## Mus musculus Guanine nucleotide-binding protein G(s) subunit alpha isoforms short (Gnas) (entries 1 to 250 of 500)

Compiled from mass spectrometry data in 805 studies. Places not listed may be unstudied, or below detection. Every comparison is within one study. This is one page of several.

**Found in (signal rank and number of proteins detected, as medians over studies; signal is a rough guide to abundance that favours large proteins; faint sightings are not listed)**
  mini-oocytes; #74 of 6000 (1 study)
  pancreatic cancer cells; #210 of 7100 (1 study)
  KP-1 cells; #160 of 3600 (1 study)
  forebrain; #250 of 7600 (1 study)
  glomeruli; #290 of 9700 (1 study)
  lens fiber cells; #160 of 2300 (1 study)
  MIN6 cells; #260 of 5600 (2 studies, 160 to 350)
  hepatoma cells; #450 of 8600 (1 study)
  gonadal adipose tissue; #420 of 6400 (1 study)
  brain endothelial cells; #310 of 3100 (7 studies, 240 to 580)
  gonadal white adipocytes; #490 of 7600 (1 study)
  neuroblastoma tumor; #510 of 8200 (2 studies, 450 to 580)
  adipose tissue; #490 of 6500 (1 study)
  back skin dermis; #280 of 1900 (1 study)
  subcutaneous adipose tissue; #510 of 6200 (2 studies, 170 to 840)
  thoracic aorta; #590 of 7900 (1 study)
  primary neurons; #670 of 9200 (1 study)
  sciatic nerve; #520 of 5500 (6 studies, 470 to 960)
  kidney glomerulus; #700 of 8800 (1 study)
  ear dermis; #330 of 2000 (1 study)
  KPK cells; #470 of 3700 (1 study)
  hippocampal neurons; #660 of 7300 (2 studies, 640 to 690)
  lung adenocarcinoma cells; #610 of 5500 (1 study)
  superior mesenteric artery; #400 of 2400 (1 study)
  mesangial cells; #490 of 3500 (1 study)
  large intestine; #730 of 7300 (1 study)
  circle of Willis; #550 of 4000 (1 study)
  visceral adipose tissue; #690 of 6300 (2 studies, 190 to 1200)
  heart infarct border zone; #480 of 2900 (1 study)
  lymph node fibroblastic reticular cells; #460 of 2800 (1 study)
  astrocytes; #740 of 6800 (2 studies, 710 to 760)
  podocytes; #660 of 5500 (2 studies, 650 to 680)
  B16 cells; #670 of 5600 (1 study)
  brown adipose tissue; #560 of 3800 (12 studies, middle half 410 to 600)
  pulmonary artery smooth muscle cells; #430 of 2200 (1 study)
  bone marrow; #610 of 4400 (4 studies, 140 to 860)
  mixed forebrain culture; #530 of 3300 (1 study)
  liver endothelial cells; #590 of 4100 (1 study)
  dorsal root ganglion; #820 of 7900 (3 studies, 650 to 910)
  nucleus pulposus; #600 of 4300 (1 study)
  cortical neurons; #650 of 4900 (9 studies, middle half 560 to 1100)
  germinal vesicle oocytes; #570 of 3800 (2 studies, 260 to 890)
  Hepa 1-6 cells; #730 of 6100 (2 studies, 490 to 980)
  blood myeloid cells; #740 of 6000 (1 study)
  intestinal smooth muscle; #310 of 960 (1 study)
  microglia; #770 of 6000 (9 studies, middle half 640 to 970)
  cortical GFP-negative cells; #630 of 3900 (2 studies, 230 to 1000)
  lung fibroblasts; #850 of 7100 (1 study)
  lung tumor; #760 of 5500 (1 study)
  LLC cells; #760 of 5500 (1 study)
  skeletal muscle endothelial cells; #290 of 810 (1 study)
  3T3-L1 adipocytes; #570 of 3000 (1 study)
  full-grown oocytes; #590 of 3200 (2 studies, 85 to 1100)
  corpus callosum; #750 of 5100 (2 studies, 640 to 860)
  liver-recruited macrophages; #710 of 4600 (1 study)
  iKras PDAC cells; #750 of 5100 (1 study)
  suprachiasmatic nucleus; #410 of 1500 (1 study)
  thalamus; #760 of 5200 (2 studies, 720 to 810)
  subcutaneous white adipose tissue; #840 of 6100 (3 studies, 380 to 1200)
  quadriceps muscle; #690 of 4000 (3 studies, 440 to 740)
  mammary xenograft tumor (Homo sapiens with Mus musculus); #990 of 8100 (1 study)
  epididymal white adipose tissue; #760 of 4800 (5 studies, 570 to 2100)
  brainstem; #780 of 5000 (2 studies, 690 to 870)
  embryonic cerebral cortex; #880 of 6200 (2 studies, 670 to 1100)
  aortic root; #550 of 2400 (1 study)
  submandibular gland; #700 of 3900 (1 study)
  liver sinusoidal endothelial cells; #920 of 6500 (1 study)
  mIMCD-3 cells; #810 of 5100 (2 studies, 670 to 950)
  spinal cord; #660 of 3300 (6 studies, 370 to 950)
  MH22a cells; #920 of 6300 (1 study)
  hypothalamus; #730 of 3900 (9 studies, middle half 600 to 930)
  cortical neurons (Mus musculus with West Nile virus); #810 of 4800 (1 study)
  inhibitory forebrain neurons; #710 of 3800 (1 study)
  glomerulus; #760 of 4200 (5 studies, 500 to 1300)
  pericytes; #830 of 5000 (1 study)
  LM3 cells; #890 of 5800 (1 study)
  heart endothelial cells; #340 of 820 (1 study)
  cultured hippocampal neurons; #790 of 4400 (1 study)
  pancreas; #990 of 7000 (3 studies, 420 to 1200)
  brain; #840 of 5100 (41 studies, middle half 600 to 1100)
  glomerular endothelial cells; #750 of 4000 (1 study)
  right atrium; #890 of 5500 (2 studies, 630 to 1100)
  neural retina; #940 of 6200 (2 studies, 780 to 1100)
  aortic arch; #530 of 1900 (2 studies, 220 to 840)
  activated CD4+ T cells; #820 of 4600 (2 studies, 740 to 890)
  left atrium; #870 of 5300 (2 studies, 620 to 1100)
  thymus; #1100 of 7900 (2 studies, 1000 to 1100)
  tendon; #660 of 3000 (2 studies, 520 to 810)
  ventral tegmental area; #700 of 3200 (1 study)
  spinal cord macrophages; #1100 of 8400 (1 study)
  NCU10K cells; #740 of 3600 (1 study)
  stomach; #1100 of 7700 (3 studies, 560 to 1300)
  aorta; #660 of 2800 (6 studies, 380 to 990)
  frontal cortex; #920 of 5400 (2 studies, 870 to 980)
  C2C12 cells; #1100 of 7200 (1 study)
  Pfa1 cells; #800 of 4100 (1 study)
  cerebral cortex; #850 of 4400 (16 studies, middle half 650 to 1200)
  hippocampus; #840 of 4200 (42 studies, middle half 700 to 1100)
  hepatocellular carcinoma tumor; #430 of 1100 (1 study)
  bEnd.3 cells; #950 of 5300 (2 studies, 930 to 970)
  E0771 cells; #1000 of 6000 (1 study)
  IMG microglial cells; #1200 of 7700 (2 studies, 1100 to 1200)
  skin fibroblasts; #960 of 5400 (1 study)
  striatum; #940 of 5100 (9 studies, middle half 760 to 1500)
  CLU177 cells; #840 of 4100 (1 study)
  embryonic fibroblasts; #930 of 5000 (25 studies, middle half 680 to 1200)
  right ventricle; #910 of 4800 (4 studies, 620 to 1200)
  cerebral microvessels; #640 of 2300 (1 study)
  peritoneal mast cells; #910 of 4700 (1 study)
  spinal cord stem cell cultures; #940 of 4900 (1 study)
  olfactory bulb; #930 of 4800 (2 studies, 920 to 940)
  fibroblasts; #1100 of 6400 (2 studies, 730 to 1400)
  hepatocytes; #1100 of 6600 (3 studies, 730 to 1200)
  cultured microglia; #1100 of 7000 (1 study)
  Pfa1 embryonic fibroblasts; #610 of 1900 (1 study)
  cardiomyocytes; #880 of 3900 (2 studies, 370 to 1400)
  lung; #990 of 5000 (19 studies, middle half 690 to 1100)
  muscle; #830 of 3500 (2 studies, 770 to 880)
  tenocytes; #1100 of 6200 (1 study)
  peripheral nerve; #770 of 2900 (1 study)
  cortex; #830 of 3400 (4 studies, 480 to 1200)
  cerebellum; #880 of 3600 (11 studies, middle half 810 to 1100)
  muscle stem cells; #1100 of 5900 (2 studies, 450 to 1800)
  MEF cells; #1100 of 5100 (1 study)
  calvarial osteoblasts; #1000 of 4800 (1 study)
  left ventricle; #1000 of 4700 (6 studies, 600 to 1200)
  peritoneal macrophages; #1200 of 6800 (1 study)
  spleen; #1200 of 6600 (11 studies, middle half 1100 to 1600)
  sublingual gland; #950 of 3900 (1 study)
  splenic red pulp macrophages; #1200 of 6400 (1 study)
  posterior presomitic mesoderm; #1300 of 7400 (1 study)
  kidney tubules; #1200 of 6100 (2 studies, 1100 to 1300)
  tail tendon; #740 of 2300 (1 study)
  pancreatic islets; #1200 of 5700 (6 studies, 730 to 1300)
  anterior presomitic mesoderm; #1300 of 7500 (1 study)
  prefrontal cortex; #1200 of 5600 (4 studies, 990 to 1900)
  cortico-hippocampal neurons; #970 of 3800 (1 study)
  blood basophils; #950 of 3700 (1 study)
  retina; #870 of 3100 (15 studies, middle half 700 to 1200)
  heart; #950 of 3600 (33 studies, middle half 830 to 1200)
  kidney; #1100 of 4600 (23 studies, middle half 910 to 1300)
  medial prefrontal cortex; #780 of 2400 (1 study)
  NIH-3T3 cells; #1100 of 4600 (8 studies, middle half 980 to 1300)
  immortalized macrophages; #950 of 3400 (2 studies, 740 to 1200)
  gastrocnemius muscle; #900 of 3100 (6 studies, 350 to 1300)
  hippocampal slice culture; #690 of 1800 (1 study)
  back skin; #990 of 3600 (1 study)
  T-cell blasts; #1100 of 4100 (1 study)
  lacrimal gland; #630 of 1500 (1 study)
  RIL-175 cells; #720 of 1900 (1 study)
  kidney medullary cells; #1100 of 4200 (1 study)
  soleus muscle; #1100 of 4500 (6 studies, 580 to 1400)
  embryo head; #1400 of 7400 (1 study)
  somites; #1500 of 7500 (1 study)
  macrophages; #1200 of 5500 (2 studies, 790 to 1700)
  lung endothelial cells; #500 of 900 (1 study)
  cytotoxic T cells; #1400 of 6600 (5 studies, 1200 to 1500)
  gastric epithelial cells; #1100 of 4400 (1 study)
  oocytes; #900 of 2800 (4 studies, 220 to 1300)
  CD8+ T cells; #1400 of 6500 (15 studies, middle half 1100 to 1700)
  lens; #950 of 3100 (2 studies, 860 to 1000)
  Neuro-2a cells; #1300 of 5200 (4 studies, 1100 to 4800)
  cortical thymic epithelial cells; #950 of 2900 (1 study)
  C2C12 myotubes; #1100 of 3700 (4 studies, 790 to 1200)
  ML-1 cells; #1500 of 7000 (1 study)
  bone marrow-derived macrophages; #1300 of 5100 (11 studies, middle half 1200 to 1800)
  mast cells; #1400 of 6600 (1 study)
  trachea; #630 of 1300 (1 study)
  medial forebrain bundle; #680 of 1500 (1 study)
  head; #1400 of 5800 (1 study)
  intestinal crypts; #1100 of 3800 (2 studies, 740 to 1500)
  BV-2 cells; #1400 of 6000 (5 studies, 1100 to 2700)
  paw skin; #1500 of 6900 (2 studies)
  γδT17 cells; #1400 of 6100 (1 study)
  cardiac endothelial cells; #850 of 2100 (1 study)
  prostate; #1000 of 3100 (2 studies)
  AML12 cells; #1200 of 4100 (3 studies, 1000 to 1300)
  jejunum; #1600 of 7600 (2 studies, 1000 to 2200)
  ventral mesencephalon; #710 of 1500 (1 study)
  Hoxb8-derived macrophages; #1300 of 5100 (2 studies, 1200 to 1500)
  activated splenocytes; #1300 of 5000 (1 study)
  colon epithelium (Mus musculus with Citrobacter rodentium); #1500 of 6300 (1 study)
  cortical cultures; #1200 of 4200 (1 study)
  cortical cultures (Mus musculus with Human alphaherpesvirus 1); #1200 of 4100 (1 study)
  rectus femoris muscle; #990 of 2700 (1 study)
  neocortex; #1400 of 5100 (1 study)
  lung neutrophils; #1200 of 4000 (2 studies, 1100 to 1300)
  alveolar type 2 cells; #1200 of 3700 (1 study)
  skeletal muscle; #1100 of 3300 (15 studies, middle half 920 to 1400)
  gonadal white adipose tissue; #650 of 1000 (1 study)
  EpH4 cells; #860 of 1800 (1 study)
  midbrain; #1400 of 5100 (1 study)
  nucleus accumbens; #830 of 1700 (4 studies, 610 to 1300)
  dentate gyrus; #1200 of 3800 (2 studies, 820 to 1700)
  naive CD4+ T cells; #1300 of 3800 (3 studies, 830 to 1700)
  Th2 cells; #1700 of 7200 (2 studies, 1300 to 2200)
  sperm; #1300 of 4200 (3 studies, 820 to 2200)
  alveolar macrophages; #1300 of 4000 (1 study)
  preosteoclasts; #1500 of 5600 (1 study)
  synovial fluid cells; #1100 of 3100 (1 study)
  lymph node T cells; #1700 of 7000 (1 study)
  colon (Mus musculus with Citrobacter rodentium); #1400 of 4700 (1 study)
  diaphragm; #1600 of 6100 (1 study)
  tibialis anterior muscle; #930 of 2000 (3 studies, 360 to 1400)
  bone marrow-derived dendritic cells (Mus musculus with Murine coronavirus); #1100 of 2600 (1 study)
  bone marrow neutrophils; #1300 of 4000 (3 studies, 900 to 1600)
  muscle-tendon junction; #1200 of 3400 (1 study)
  Ba/F3 cells; #1500 of 4900 (3 studies, 1400 to 2300)
  morula; #1400 of 4300 (2 studies, 880 to 1900)
  middle cerebral artery; #690 of 1100 (1 study)
  kidney (Mus musculus with Mouse kidney parvovirus); #960 of 2100 (1 study)
  embryo; #1600 of 5400 (2 studies, 980 to 2100)
  cancer-associated fibroblasts; #1600 of 5500 (1 study)
  primary myoblasts; #1500 of 5000 (2 studies, 810 to 2200)
  activated T cells; #1000 of 2300 (1 study)
  intestinal crypt (Paneth cell-enriched); #680 of 1000 (1 study)
  cecum; #1400 of 4200 (1 study)
  heart left ventricle; #1000 of 2200 (6 studies, 320 to 1300)
  lung tumor-derived cells; #920 of 1800 (1 study)
  intestinal epithelial cells; #1800 of 7300 (1 study)
  T cells; #1700 of 6100 (3 studies, 1400 to 1700)
  MutuDC cells; #1700 of 6400 (1 study)
  CD4+ T cells; #1800 of 6600 (8 studies, middle half 1500 to 2400)
  MII oocytes; #1600 of 5200 (3 studies, 900 to 1700)
  TtT/GF cells; #970 of 2000 (1 study)
  neural stem cells; #1300 of 3600 (2 studies, 1100 to 1500)
  triceps brachii muscle; #980 of 2000 (1 study)
  naive CD8+ T cells; #1500 of 4700 (2 studies, 1400 to 1600)
  natural killer cells; #1500 of 4600 (1 study)
  pancreatic epithelial cells; #1600 of 5400 (1 study)
  intestinal organoids; #1500 of 4600 (3 studies, 1300 to 2200)
  reprogrammed hepatocytes; #1400 of 3800 (1 study)
  calvaria; #1500 of 4600 (1 study)
  retinal progenitor cells; #1600 of 4700 (1 study)
  late 1-cell embryo; #1600 of 5200 (2 studies, 1600 to 1700)
  Purkinje cells; #1200 of 2600 (1 study)
  Y1 cells; #1300 of 3400 (1 study)
  bone marrow-derived dendritic cells; #1200 of 2900 (2 studies, 1100 to 1400)
  ovary; #1900 of 6900 (2 studies, 1600 to 2200)
  caudate putamen; #890 of 1500 (1 study)
  late 2-cell embryo; #1700 of 5200 (2 studies, 1600 to 1800)
  colon; #1400 of 3700 (10 studies, middle half 1400 to 1600)
  spinal cord neural stem cells; #1700 of 5400 (1 study)
  mammary tumor cells; #1300 of 2800 (2 studies, 1100 to 1400)
  motor cortex; #1100 of 2100 (1 study)
  forepaw; #1400 of 3500 (1 study)
  Th17 cells; #1600 of 4600 (2 studies, 1100 to 2200)
  forearm bone; #1900 of 6400 (1 study)
  1-cell embryo; #1200 of 2500 (1 study)
  ileum; #1500 of 3800 (2 studies, 1000 to 2000)